Mus musculus Ets2 Protein C-ets-2 [P15037]

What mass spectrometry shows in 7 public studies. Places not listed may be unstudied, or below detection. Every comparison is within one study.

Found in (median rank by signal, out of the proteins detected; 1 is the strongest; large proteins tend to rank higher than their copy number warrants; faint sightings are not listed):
• posterior presomitic mesoderm: no. 1900 of 7400 (1 study)
• somites: no. 2000 of 7500 (1 study)
• anterior presomitic mesoderm: no. 2100 of 7500 (1 study)

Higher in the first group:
• 6-AN/Cys@ZIF-8 (24 h) vs untreated [mouse Hepa1-6 hepatoma cells]: 1.7x (n=4)
• LPS (24 h) vs untreated, in wild type cells [immortalized adult-derived mouse microglial (IMG) cells]: quantified only in WT LPS (n=3)
• LPS (24 h) vs untreated, in Kdm5b knockout cells [immortalized adult-derived mouse microglial (IMG) cells]: quantified only in KO LPS (n=3)
• CpG vs mock [MutuDC dendritic cell line from mouse]: quantified only in CpG (n=3)
• IFN-γ and LPS (24 h) vs untreated [mouse RAW264.7 macrophage cell line]: quantified only in M1 IFN-γ+LPS (n=3, technical repeats)

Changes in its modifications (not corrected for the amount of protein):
• S297 phosphorylation (P15037): 4OHT induction of cRAF-ErT2 (2 h) vs non-induced, both with DMSO [Erk1-knockout, Erk2-null mouse embryonic stem cells expressing analogue-sensitive Erk2 Q103A and inducible cRAF-ErT2]: 2.2x higher (n=3)
• S299 phosphorylation (P15037): 4OHT induction of cRAF-ErT2 (2 h) vs non-induced, both with DMSO [Erk1-knockout, Erk2-null mouse embryonic stem cells expressing analogue-sensitive Erk2 Q103A and inducible cRAF-ErT2]: 1.6x higher (n=3)
• S300 phosphorylation (P15037): 4OHT induction of cRAF-ErT2 (2 h) vs non-induced, both with DMSO [Erk1-knockout, Erk2-null mouse embryonic stem cells expressing analogue-sensitive Erk2 Q103A and inducible cRAF-ErT2]: 1.5x higher (n=3)
• S309 phosphorylation (P15037): 450 mOsm/l medium vs 350 mOsm/l control, both at 37 °C [quiescent primary lung fibroblasts from mice, grown to confluence in culture]: 1.3x higher (n=2)